# Yersinia pestis gapA NAD-dependent glyceraldehyde-3-phosphate dehydrogenase [A0A5P8YF73]

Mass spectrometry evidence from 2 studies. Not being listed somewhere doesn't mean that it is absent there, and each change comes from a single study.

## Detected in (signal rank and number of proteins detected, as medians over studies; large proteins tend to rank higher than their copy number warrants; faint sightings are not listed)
- cultured cells | #2 of 1600 (1 study)
- flea proventriculus (Yersinia pestis with Xenopsylla cheopis) | #14 of 1300 (1 study)

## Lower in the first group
- Yersinia pestis KIM10+ grown in LB broth at 37 °C to mid-exponential phase; hdfR deletion vs wild type, grown at 37 °C: 2.5x (n=5)